Oryza sativa ELP3 Elongator complex protein 3 [Q7X7L3]

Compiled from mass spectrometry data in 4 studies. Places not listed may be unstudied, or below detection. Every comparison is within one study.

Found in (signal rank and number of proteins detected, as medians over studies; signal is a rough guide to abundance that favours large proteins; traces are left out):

• leaf (Oryza sativa with Magnaporthe oryzae): #1300 of 2300 (1 study)
• leaf: #2900 of 6200 (3 studies, 1800 to 3400)
• seed: #3000 of 6000 (1 study)

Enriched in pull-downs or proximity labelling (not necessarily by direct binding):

• pull-downs from native extracts of 2-week-old rice seedlings | pull-down from GPX1-overexpressing line vs wild type | 3.2× (n=3)